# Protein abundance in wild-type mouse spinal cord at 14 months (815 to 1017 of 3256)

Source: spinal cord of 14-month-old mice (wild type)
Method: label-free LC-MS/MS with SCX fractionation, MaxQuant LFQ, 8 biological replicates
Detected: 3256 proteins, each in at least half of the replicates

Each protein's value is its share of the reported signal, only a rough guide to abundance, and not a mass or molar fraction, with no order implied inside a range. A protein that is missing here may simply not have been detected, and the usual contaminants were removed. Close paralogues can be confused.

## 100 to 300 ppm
Ablim2 – Actin-binding LIM protein 2
Acadvl – Very long-chain specific acyl-CoA dehydrogenase, mitochondrial
Acan – Aggrecan core protein
Acp6 – Lysophosphatidic acid phosphatase type 6
Actn4 – Alpha-actinin-4
Adsl – Adenylosuccinate lyase
Adss2 – Adenylosuccinate synthetase isozyme 2
Ahcyl2 – Adenosylhomocysteinase
Akr7a2 – Aflatoxin B1 aldehyde reductase member 2
Aldh1l1 – Cytosolic 10-formyltetrahydrofolate dehydrogenase
Ank3 – Ankyrin 3, epithelial
Anln – Anillin
Ap1b1 – AP-1 complex subunit beta-1
Ap3b2 – AP-3 complex subunit beta-2
Apeh – Acylamino-acid-releasing enzyme
Apoo – MICOS complex subunit Mic26
Arl3 – ADP-ribosylation factor-like protein 3
Asns – Asparagine synthetase [glutamine-hydrolyzing]
Aspa – Aspartoacylase
Atic – Bifunctional purine biosynthesis protein ATIC
Atox1 – Copper transport protein ATOX1
Atp2b4 – Calcium-transporting ATPase
Atp5mk – ATP synthase F(0) complex subunit k, mitochondrial
Atp6v1f – V-type proton ATPase subunit F
Bsg – Basigin
Ca3 – Carbonic anhydrase 3
Cacybp – Calcyclin-binding protein
Calu – Calumenin
Capn2 – Calpain-2 catalytic subunit
Carhsp1 – Calcium-regulated heat stable protein 1
Cd47 – Leukocyte surface antigen CD47
Cd82 – CD82 antigen
Cdc37 – Hsp90 co-chaperone Cdc37
Chchd6 – MICOS complex subunit Mic25
Chordc1 – Cysteine and histidine-rich domain-containing protein 1
Clasp1 – CLIP-associating protein 1
Clasp2 – CLIP associating protein 2
Cmtm5 – CKLF-like MARVEL transmembrane domain-containing protein 5
Cnn3 – Calponin-3
Cntn2 – Contactin-2
Cops3 – COP9 signalosome complex subunit 3
Cops7a – COP9 signalosome complex subunit 7a
Coro1a – Coronin-1A
Ctbp1 – C-terminal-binding protein 1
Ctnnb1 – Catenin beta-1
Cttn – Src substrate cortactin
Ddx1 – ATP-dependent RNA helicase DDX1
Denr – Density-regulated protein
Dnaja1 – DnaJ homolog subfamily A member 1
Dnm3 – Dynamin-3
Dpp6 – A-type potassium channel modulatory protein DPP6
Dtd1 – D-aminoacyl-tRNA deacylase 1
Dync1i1 – Cytoplasmic dynein 1 intermediate chain 1
Dync1li1 – Cytoplasmic dynein 1 light intermediate chain 1
Echdc1 – Ethylmalonyl-CoA decarboxylase
Eif2s1 – Eukaryotic translation initiation factor 2 subunit 1
Eif4a2 – Eukaryotic initiation factor 4A-II
Eif4b – Eukaryotic translation initiation factor 4B
Ephx1 – Epoxide hydrolase 1
Etfdh – Electron transfer flavoprotein-ubiquinone oxidoreductase, mitochondrial
Fabp7 – Fatty acid-binding protein, brain
Fam177a1 – Protein FAM177A1
Fau – Ubiquitin-like FUBI-ribosomal protein eS30 fusion protein
Fga – Fibrinogen alpha chain
Fgg – Fibrinogen gamma chain
Fhl1 – Four and a half LIM domains protein 1
Fkbp4 – Peptidyl-prolyl cis-trans isomerase FKBP4
Flot1 – Flotillin-1
Flot2 – Flotillin-2
Gad1 – Glutamate decarboxylase 1
Gcn1 – Stalled ribosome sensor GCN1
Gcsh – Glycine cleavage system H protein, mitochondrial
Ggt7 – Glutathione hydrolase 7
Glrx3 – Glutaredoxin-3
Gmpr – GMP reductase 1
Gna13 – Guanine nucleotide-binding protein subunit alpha-13
Gng12 – Guanine nucleotide-binding protein G(I)/G(S)/G(O) subunit gamma-12
Gpd1l – Glycerol-3-phosphate dehydrogenase 1-like protein
Gpm6b – Neuronal membrane glycoprotein M6-b
Gstz1 – Maleylacetoacetate isomerase
Guk1 – Guanylate kinase
Gyg1 – Glycogenin-1
Hadh – Hydroxyacyl-coenzyme A dehydrogenase, mitochondrial
Hars1 – Histidine--tRNA ligase, cytoplasmic
Hcn2 – Potassium/sodium hyperpolarization-activated cyclic nucleotide-gated channel 2
Hnrnpa1 – Heterogeneous nuclear ribonucleoprotein A1
Hnrnpc – Heterogeneous nuclear ribonucleoproteins C1/C2
Hnrnpd – Heterogeneous nuclear ribonucleoprotein D0
Hsd17b4 – Peroxisomal multifunctional enzyme type 2
Iars2 – Isoleucine--tRNA ligase, mitochondrial
Jam3 – Junctional adhesion molecule C
Kcnj10 – ATP-sensitive inward rectifier potassium channel 10
Khsrp – Far upstream element-binding protein 2
Kiaa0513 – Uncharacterized protein KIAA0513
Kif5c – Kinesin heavy chain isoform 5C
Lamb2 – Laminin subunit beta-2
Letm1 – Mitochondrial proton/calcium exchanger protein
Lin7c – Protein lin-7 homolog C
Lmnb1 – Lamin-B1
Map7d2 – MAP7 domain-containing protein 2
Mat2a – S-adenosylmethionine synthase isoform type-2
Matr3 – Matrin-3
Me1 – NADP-dependent malic enzyme
Micos13 – MICOS complex subunit MIC13
Mthfd1 – C-1-tetrahydrofolate synthase, cytoplasmic
Mtx2 – Metaxin-2
Myl12b/Myl9 – Myosin regulatory light chain 12B
Myo6 – Unconventional myosin-VI
Ncdn – Neurochondrin
Ncl – Nucleolin
Ndufa13 – NADH dehydrogenase [ubiquinone] 1 alpha subcomplex subunit 13
Ndufv3 – NADH:ubiquinone oxidoreductase core subunit V3
Nebl – LIM zinc-binding domain-containing Nebulette
Nedd8 – Ubiquitin-like protein NEDD8
Nova1 – RNA-binding protein Nova-1
Nptn – Neuroplastin
Nrcam – Neuronal cell adhesion molecule
Opalin – Opalin
Oxr1 – Oxidation resistance protein 1
Pacsin2 – Protein kinase C and casein kinase substrate in neurons protein 2
Paics – Bifunctional phosphoribosylaminoimidazole carboxylase/phosphoribosylaminoimidazole succinocarboxamide synthetase
Pdia4 – Protein disulfide-isomerase A4
Pgls – 6-phosphogluconolactonase
Phb1 – Prohibitin 1
Phf24 – PHD finger protein 24
Pi4ka – Phosphatidylinositol 4-kinase alpha
Plekhb1 – Pleckstrin homology domain-containing family B member 1
Plpbp – Pyridoxal phosphate homeostasis protein
Ppa2 – Inorganic pyrophosphatase 2, mitochondrial
Ppm1a – Protein phosphatase 1A
Ppme1 – Protein phosphatase methylesterase 1
Ppp1r7 – Protein phosphatase 1 regulatory subunit 7
Ppp2r2a – Serine/threonine-protein phosphatase 2A 55 kDa regulatory subunit B alpha isoform
Prkar2b – cAMP-dependent protein kinase type II-beta regulatory subunit
Psma3 – Proteasome subunit alpha type-3
Psmb5 – Proteasome subunit beta type-5
Psmc1 – 26S proteasome regulatory subunit 4
Psmc6 – 26S proteasome regulatory subunit 10B
Psmd13 – 26S proteasome non-ATPase regulatory subunit 13
Q8C3W1 – Uncharacterized protein C1orf198 homolog
Rab1b – Ras-related protein Rab-1B
Rab5b – Ras-related protein Rab-5B
Rab5c – Ras-related protein Rab-5C
Ranbp1 – Ran-specific GTPase-activating protein
Rbm3 – RNA-binding protein 3
Rbmxl1 – RNA binding motif protein, X-linked-like-1
Rbx1 – E3 ubiquitin-protein ligase RBX1
Rcn2 – Reticulocalbin-2
Reep5 – Receptor expression-enhancing protein 5
Rnh1 – Ribonuclease inhibitor
Rnpep – Aminopeptidase B
Rpl11 – Large ribosomal subunit protein uL5
Rpl14 – Large ribosomal subunit protein eL14
Rpl15 – Large ribosomal subunit protein eL15
Rpl17 – Large ribosomal subunit protein uL22
Rpl19 – Large ribosomal subunit protein eL19
Rpl26 – Large ribosomal subunit protein uL24
Rplp0 – Large ribosomal subunit protein uL10
Rps12 – Small ribosomal subunit protein eS12
Rps16 – Small ribosomal subunit protein uS9
Rps17 – Small ribosomal subunit protein eS17
Rps18 – Small ribosomal subunit protein uS13
Rps2 – Small ribosomal subunit protein uS5
Rps3a – Small ribosomal subunit protein eS1
Rps4x – Small ribosomal subunit protein eS4
Rtcb – RNA-splicing ligase RtcB homolog
Sars1 – Serine--tRNA ligase, cytoplasmic
Scamp5 – Secretory carrier-associated membrane protein 5
Scrn3 – Secernin-3
Sec22b – Vesicle-trafficking protein SEC22b
Septin9 – Septin-9
Sgta – Small glutamine-rich tetratricopeptide repeat-containing protein alpha
Shroom2 – Protein Shroom2
Sirpa – Tyrosine-protein phosphatase non-receptor type substrate 1
Slc12a5 – Solute carrier family 12 member 5
Slc17a6 – Vesicular glutamate transporter 2
Slc25a13 – Electrogenic aspartate/glutamate antiporter SLC25A13, mitochondrial
Slc44a1 – Choline transporter-like protein 1
Slc7a5 – Large neutral amino acids transporter small subunit 1
Slc9a1 – Sodium/hydrogen exchanger 1
Snd1 – Staphylococcal nuclease domain-containing protein 1
Snx2 – Sorting nexin-2
Sptb – Spectrin beta chain, erythrocytic
Stam – Signal transducing adapter molecule 1
Stk39 – STE20/SPS1-related proline-alanine-rich protein kinase
Stx4 – Syntaxin-4
Sumo2 – Small ubiquitin-related modifier 2
Timm8a1 – Mitochondrial import inner membrane translocase subunit Tim8 A
Tjp2 – Tight junction protein 2
Tmed10 – Transmembrane emp24 domain-containing protein 10
Tollip – Toll-interacting protein
Trim2 – Tripartite motif-containing protein 2
Tsc22d3 – TSC22 domain family protein 3
Ube2l3 – Ubiquitin-conjugating enzyme E2 L3
Ube2m – NEDD8-conjugating enzyme Ubc12
Uchl3/Uchl4 – Ubiquitin carboxyl-terminal hydrolase isozyme L3
Ufm1 – Ubiquitin-fold modifier 1
Uso1 – General vesicular transport factor p115
Usp14 – Ubiquitin carboxyl-terminal hydrolase 14
Vps35 – Vacuolar protein sorting-associated protein 35
Vti1b – Vesicle transport through interaction with t-SNAREs homolog 1B
Vwa5a – von Willebrand factor A domain-containing protein 5A
Xpo6 – Exportin-6